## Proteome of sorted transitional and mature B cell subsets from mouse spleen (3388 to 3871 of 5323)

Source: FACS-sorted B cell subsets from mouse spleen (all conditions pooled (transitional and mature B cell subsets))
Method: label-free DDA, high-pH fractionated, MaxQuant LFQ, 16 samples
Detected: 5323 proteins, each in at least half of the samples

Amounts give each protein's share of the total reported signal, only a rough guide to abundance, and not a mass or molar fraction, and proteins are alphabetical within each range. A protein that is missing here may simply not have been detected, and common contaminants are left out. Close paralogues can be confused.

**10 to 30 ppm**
Abcb10 [Q9JI39]
Abcd3 [P55096]
Abhd11 [Q8K4F5]
Abhd6 [Q8R2Y0]
Acot7 [Q91V12]
Adam10 [O35598]
Aftph [Q80WT5]
Ahcyl1 [Q80SW1]
Akap9 [Q70FJ1]
Alb [P07724]
Aldh6a1 [Q9EQ20]
Aldoc [P05063]
Ampd3 [O08739]
Anapc2 [Q8BZQ7]
Ap1s1 [P61967]
Ap4m1 [Q9JKC7]
Apob [E9Q414]
Arb2a [Q3TNH5]
Arfrp1 [Q8BXL7]
Arih2 [Q9Z1K6]
Arl14ep [Q8BIX3]
Arl6ip1 [Q9JKW0]
Armc6 [Q8BNU0]
Arrb1 [Q8BWG8]
Arrb2 [Q91YI4]
Ascc3 [E9PZJ8]
Atg2b [Q80XK6]
Atg4b [Q8BGE6]
Atp11b [Q6DFW5]
Atp2b1 [G5E829]
Atp6ap1 [Q9R1Q9]
Bckdk [O55028]
Bid [P70444]
Bloc1s1 [O55102]
Bloc1s2 [Q9CWG9]
Bloc1s5 [Q8R015]
Bmi1 [P25916]
Bmp2k [Q91Z96]
Bola2 [Q8BGS2]
Borcs5 [Q9D920]
Brd1 [G5E8P1]
Brox [Q8K2Q7]
Bud13 [Q8R149]
C1galt1 [Q9JJ06]
C4b [P01029]
Cab39l [Q9DB16]
Calhm2 [Q8VEC4]
Carnmt1 [Q80UY1]
Ccnl2 [Q9JJA7]
Cd2 [P08920]
Cd55 [Q61475]
Cdk6 [Q64261]
Cdk7 [Q03147]
Cdyl2 [Q9D5D8]
Cecr2 [E9Q2Z1]
Cep120 [Q7TSG1]
Cep192 [E9Q4Y4]
Cept1 [Q8BGS7]
Chd3 [B1AR17]
Chkb [O55229]
Chmp2b [Q8BJF9]
Chmp3 [Q9CQ10]
Chrac1 [Q9JKP8]
Chst3 [O88199]
Ciao1 [Q99KN2]
Cic [Q924A2]
Ciz1 [A2AN61]
Clec16a [Q80U30]
Cluh [Q5SW19]
Clybl [Q8R4N0]
Cmss1 [Q9CZT6]
Cnot11 [Q9CWN7]
Cnot7 [Q60809]
Cntrob [Q8CB62]
Cog2 [Q921L5]
Cog3 [Q8CI04]
Cog5 [Q8C0L8]
Cog7 [Q3UM29]
Colgalt1 [Q8K297]
Commd2 [Q8BXC6]
Cops7b [Q8BV13]
Coq5 [Q9CXI0]
Coq8a [Q60936]
Coq9 [Q8K1Z0]
Cplx2 [P84086]
Crot [Q9DC50]
Csnk1g3 [Q8C4X2]
Ctu2 [Q3U308]
Custos [Q3UY34]
Cwc25 [Q9DBF7]
Cwf19l2 [Q8BG79]
Cyfip1 [Q7TMB8]
Cyth4 [Q80YW0]
Dcaf11 [Q91VU6]
Dcaf5 [Q80T85]
Dck [P43346]
Dctn6 [Q9WUB4]
Ddx20 [Q9JJY4]
Ddx59 [Q9DBN9]
Dennd10 [Q9D8N2]
Derl1 [Q99J56]
Dhrs7b [Q99J47]
Dhx35 [A2ACQ1]
Dhx57 [Q6P5D3]
Dis3l [Q8C0S1]
Dnajc10 [Q9DC23]
Dnmt3a [O88508]
Dnttip1 [Q99LB0]
Dop1b [Q3UHQ6]
Dph5 [Q9CWQ0]
Dr1 [Q91WV0]
Dtd1 [Q9DD18]
Dus2 [Q9D7B1]
Dusp3 [Q9D7X3]
Ecsit [Q9QZH6]
Ehbp1l1 [Q99MS7]
Ehd3 [Q9QXY6]
Eloc [P83940]
Emsy [Q8BMB0]
Endod1 [Q8C522]
Endog [O08600]
Ercc1 [P07903]
Ergic1 [Q9DC16]
Ero1b [Q8R2E9]
Exoc1 [Q8R3S6]
Ezh2 [Q61188]
Fadd [Q61160]
Fahd2a [Q3TC72]
Fam133b [Q9CVI2]
Fbxo7 [Q3U7U3]
Fcho1 [Q8K285]
Fcrl1 [Q8R4Y0]
Ferry3 [Q91YN0]
Fgr [P14234]
Fhl3 [Q9R059]
Flot1 [O08917]
Fmo5 [P97872]
Fn3krp [Q8K274]
Fnta [Q61239]
Frmd8 [Q3UFK8]
Fundc2 [Q9D6K8]
Fyn [P39688]
Fyttd1 [Q91Z49]
Gaa [P70699]
Galnt7 [Q80VA0]
Gbp5 [Q8CFB4]
Gbp7 [Q91Z40]
Gcc1 [Q9D4H2]
Gclm [O09172]
Gemin4 [Q6P6L6]
Get4 [Q9D1H7]
Gfer [P56213]
Gga3 [Q8BMI3]
Ggps1 [Q9WTN0]
Ghitm [Q91VC9]
Gid8 [Q9D7M1]
Gigyf2 [Q6Y7W8]
Glmn [Q8BZM1]
Gnl1 [P36916]
Gnpda2 [Q9CRC9]
Golga4 [Q91VW5]
Golph3 [Q9CRA5]
Gopc [Q8BH60]
Gosr1 [O88630]
Gpat3 [Q8C0N2]
Gpatch8 [A2A6A1]
Gramd4 [Q8CB44]
Gss [P51855]
Gstk1 [Q9DCM2]
Gstz1 [Q9WVL0]
Gtf2a2 [Q80ZM7]
Gtf2e2 [Q9D902]
Gtf2h2 [Q9JIB4]
Gtf2h4 [O70422]
H3-3a/H3-5 [P84244]
Hells [Q60848]
Hip1 [Q8VD75]
Hscb [Q8K3A0]
Ibtk [Q6ZPR6]
Icam1 [P13597]
Igkv12-41 [P01635]
Igkv9-120 [P01639]
Imp3 [Q921Y2]
Ino80 [Q6ZPV2]
Ints12 [Q9D168]
Irf9 [Q61179]
Iscu [Q9D7P6]
Isg20 [Q9JL16]
Itgb7 [P26011]
Jade2 [Q6ZQF7]
Jmjd1c [Q69ZK6]
Kansl3 [A2RSY1]
Kdsr [Q6GV12]
Keap1 [Q9Z2X8]
Klf13 [Q9JJZ6]
Kmt2b [O08550]
Krit1 [Q6S5J6]
Kti12 [Q9D1R2]
Lactb2 [Q99KR3]
Lage3 [Q9CR70]
Larp4 [Q8BWW4]
Larp4b [Q6A0A2]
Lemd2 [Q6DVA0]
Letmd1 [Q924L1]
Lmna [P48678]
Lrpap1 [P55302]
Lsg1 [Q3UM18]
Lsm12 [Q9D0R8]
Ltn1 [Q6A009]
Ly86 [O88188]
Lyrm4 [Q8K215]
Lztfl1 [Q9JHQ5]
Madd [Q80U28]
Man1a2 [P39098]
Map4k4 [P97820]
Mapk9 [Q9WTU6]
Marchf5 [Q3KNM2]
Max [P28574]
Maz [P56671]
Mcl1 [P97287]
Mcu [Q3UMR5]
Mcur1 [Q9CXD6]
Mdm1 [Q9D067]
Med12 [A2AGH6]
Med16 [Q6PGF3]
Med17 [Q8VCD5]
Med24 [Q99K74]
Med27 [Q9DB40]
Mettl14 [Q3UIK4]
Micos13 [Q8R404]
Mindy2 [Q6PDI6]
Mlh1 [Q9JK91]
Mnat1 [P51949]
Morc2a [Q69ZX6]
Mphosph8 [Q3TYA6]
Mrpl10 [Q3TBW2]
Mrpl14 [Q9D1I6]
Mrpl15 [Q9CPR5]
Mrpl17 [Q9D8P4]
Mrpl22 [Q8BU88]
Mrpl24 [Q9CQ06]
Mrpl27 [Q99N92]
Mrpl28 [Q9D1B9]
Mrpl3 [Q99N95]
Mrpl32 [Q9DCI9]
Mrpl33 [Q9CQP0]
Mrpl43 [Q99N89]
Mrpl47 [Q8K2Y7]
Mrpl53 [Q9D1H8]
Mrps10 [Q80ZK0]
Mrps11 [Q9DCA2]
Mrps15 [Q9DC71]
Mrps17 [Q9CQE3]
Mrps18b [Q99N84]
Mrps2 [Q924T2]
Mrps31 [Q61733]
Mrps7 [Q80X85]
Mtfr1l [Q9CWE0]
Mtmr1 [Q9Z2C4]
Mtmr12 [Q80TA6]
Myd88 [P22366]
Naa40 [Q8VE10]
Nacc1 [Q7TSZ8]
Nagk [Q9QZ08]
Nbn [Q9R207]
Ncoa2 [Q61026]
Ncoa6 [Q9JL19]
Ndufaf2 [Q59J78]
Ndufaf3 [Q9JKL4]
Nelfe [P19426]
Nfatc3 [P97305]
Nfkbib [Q60778]
Nfkbie [O54910]
Nfya [P23708]
Ngdn [Q9DB96]
Nhej1 [Q3KNJ2]
Nktr [P30415]
Nlrc4 [Q3UP24]
Nob1 [Q8BW10]
Nol12 [Q8BG17]
Nqo2 [Q9JI75]
Nsmce1 [Q9D720]
Nsmce2 [Q91VT1]
Nsrp1 [Q5NCR9]
Nsun5 [Q8K4F6]
Ntan1 [Q64311]
Nudcd2 [Q9CQ48]
Nudcd3 [Q8R1N4]
Nudt2 [P56380]
Oasl1 [Q8VI94]
Ogg1 [O08760]
Opa3 [Q505D7]
Os9 [Q8K2C7]
Osbpl2 [Q8BX94]
Osbpl7 [A2A716]
Otud7b [B2RUR8]
Oxr1 [Q4KMM3]
P10404 (MLV-related proviral Env polyprotein)
Pacc1 [Q9D771]
Paip1 [Q8VE62]
Pan3 [Q640Q5]
Pcm1 [Q9R0L6]
Pcyt1a [P49586]
Pdp1 [Q3UV70]
Pdxdc1 [Q99K01]
Pdxp [P60487]
Pef1 [Q8BFY6]
Pex11b [Q9Z210]
Pex3 [Q9QXY9]
Phf10 [Q9D8M7]
Phykpl [Q8R1K4]
Pias1 [O88907]
Pias4 [Q9JM05]
Pih1d1 [Q9CQJ2]
Pip4p1 [Q3TWL2]
Pitpnm1 [O35954]
Plbd1 [Q8VCI0]
Pnpo [Q91XF0]
Polr1b [P70700]
Polr1f [Q78WZ7]
Polr3a [B2RXC6]
Polr3b [P59470]
Polr3c [Q9D483]
Pou2af1 [Q64693]
Ppp1r12c [Q3UMT1]
Ppp1r14b [Q62084]
Ppp2r5e [Q61151]
Ppp4r3b [Q922R5]
Pptc7 [Q6NVE9]
Prkaca [P05132]
Psmg2 [Q9EST4]
Psmg3 [Q9CZH3]
Ptcd2 [Q8R3K3]
Pus7l [Q8CE46]
Pwwp3a [Q6DID5]
Q8R3Y5 (Uncharacterized protein C19orf47 homolog)
Qtrt1 [Q9JMA2]
Rab30 [Q923S9]
Rab8b [P61028]
Rabep1 [O35551]
Rabggta [Q9JHK4]
Rabif [Q91X96]
Rad1 [Q9QWZ1]
Rad9a [Q9Z0F6]
Rai1 [Q61818]
Ralb [Q9JIW9]
Ralgapb [Q8BQZ4]
Ramac [Q9CQY2]
Rapgef1 [Q91ZZ2]
Rasa1 [E9PYG6]
Rasa2 [P58069]
Rasal1 [Q9Z268]
Rassf4 [Q8CB96]
Rbbp9 [O88851]
Rbm12b2 [Q66JV4]
Rbm34 [Q8C5L7]
Rbm38/Rbm24 [Q62176]
Recql5 [Q8VID5]
Reps1 [O54916]
Retreg3 [Q9CQV4]
Rgs10 [Q9CQE5]
Rgs19 [Q9CX84]
Rif1 [Q6PR54]
Riok1 [Q922Q2]
Riox1 [Q9JJF3]
Rmdn1 [Q9DCV4]
Rmdn3 [Q3UJU9]
Rnf126 [Q91YL2]
Romo1 [P60603]
rp9 [P97762]
Rpa3 [Q9CQ71]
Rpap1 [Q80TE0]
Rpf1 [Q7TND5]
Rpp38 [Q80UU2]
Rptor [Q8K4Q0]
Rpusd2 [Q149F1]
Rrp15 [Q9CYX7]
Rsrc1 [Q9DBU6]
Rtf2 [Q99K95]
Rubcnl [Q3TD16]
Sap30 [O88574]
Scaf1 [Q5U4C3]
Scamp2 [Q9ERN0]
Scarb2 [O35114]
Scd1 [P13516]
Scyl3 [Q9DBQ7]
Sdr39u1 [Q5M8N4]
Selenoo [Q9DBC0]
Selenos [Q9BCZ4]
Sema4d [O09126]
Senp3 [Q9EP97]
Serpinb9 [O08797]
Setdb1 [O88974]
Sfxn2 [Q925N2]
Sgpp1 [Q9JI99]
Shoc2 [O88520]
Sirt1 [Q923E4]
Slamf6 [Q9ET39]
Slc16a1 [P53986]
Slc25a22 [Q9D6M3]
Slc25a53 [E9PZF7]
Slc27a4 [Q91VE0]
Slc9a7 [Q8BLV3]
Slirp [Q9D8T7]
Slmap [Q3URD3]
Slx9 [P58468]
Smad4 [P97471]
Smarcad1 [Q04692]
Smg6 [P61406]
Smg8 [Q8VE18]
Smpd2 [O70572]
Smyd5 [Q3TYX3]
Snf8 [Q9CZ28]
Snrnp27 [Q8K194]
Spen [Q62504]
Spg11 [Q3UHA3]
Sphk2 [Q9JIA7]
Spi1 [P17433]
Sptlc1 [O35704]
Sra1 [Q80VJ2]
Stam2 [O88811]
Stn1 [Q8K2X3]
Stx12 [Q9ER00]
Stx5 [Q8K1E0]
Stx6 [Q9JKK1]
Suv39h1 [O54864]
Taf6l [Q8R2K4]
Terf1 [P70371]
Tex30 [Q3TUU5]
Thada [A8C756]
Thg1l [Q9CY52]
Thyn1 [Q91YJ3]
Tia1 [P52912]
Tifa [Q793I8]
Timm29 [Q8BGX2]
Tmco1 [Q921L3]
Tmem201 [A2A8U2]
Tmem243 [A0A0G2JEH3]
Tnpo2 [Q99LG2]
Tom1 [O88746]
Tomm20 [Q9DCC8]
Tox4 [Q8BU11]
Tpk1 [Q9R0M5]
Tpp1 [O89023]
Trappc1 [Q5NCF2]
Trim30a [P15533]
Trim56 [Q80VI1]
Trmt1 [Q3TX08]
Tssc4 [Q9JHE7]
Ttc33 [Q9D6K7]
Ttc5 [Q99LG4]
Ttc9c [Q810A3]
Ubac2 [Q8R1K1]
Ubap1 [Q8BH48]
Ube2e1 [P52482]
Ube2q1 [Q7TSS2]
Ube2r2 [Q6ZWZ2]
Ube3c [Q80U95]
Uhrf2 [Q7TMI3]
Unc119 [Q9Z2R6]
Unk [Q8BL48]
Usf1 [Q61069]
Usf2 [Q64705]
Usp10 [P52479]
Utp25 [Q8BTT6]
Vars2 [Q3U2A8]
Vps28 [Q9D1C8]
Vps50 [Q8CI71]
Vrk2 [Q8BN21]
Wars2 [Q9CYK1]
Wbp4 [Q61048]
Wdr11 [Q8K1X1]
Wdr4 [Q9EP82]
Wdr48 [Q8BH57]
Wdr89 [Q9D0R9]
Wdsub1 [Q9D0I6]
Whr1 [Q9JHN8]
Wipi2 [Q80W47]
Xpo6 [Q924Z6]
Ythdc2 [B2RR83]
Zfp292 [Q9Z2U2]
Zfp91 [Q62511]
Zhx2 [Q8C0C0]
Znfx1 [Q8R151]